# Daphnia magna EOG090X05V9 26S proteasome non-ATPase regulatory subunit 13

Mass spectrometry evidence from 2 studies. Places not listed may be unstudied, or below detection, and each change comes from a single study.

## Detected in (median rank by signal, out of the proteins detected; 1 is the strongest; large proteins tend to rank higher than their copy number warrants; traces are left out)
- gut | rank 910 of 5000 (1 study)
- whole organism | rank 620 of 2300 (1 study)
- whole body | rank 990 of 4400 (1 study)